# cdc42ep1a Cdc42 effector protein 1, Danio rerio

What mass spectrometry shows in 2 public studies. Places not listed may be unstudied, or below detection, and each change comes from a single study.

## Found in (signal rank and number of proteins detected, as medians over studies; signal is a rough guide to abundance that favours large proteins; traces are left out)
liver: no. 2900 of 5200 (1 study)
PAC2 cells: no. 4000 of 6400 (1 study)

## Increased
zebrafish PAC2 embryonic cell line cultured cells; day 28 (late stationary phase) vs day 4 (early exponential phase): 1.7× (n=3)
zebrafish PAC2 embryonic cell line cultured cells; day 18 (early stationary phase) vs day 7 (mid-exponential phase): 1.6× (n=3)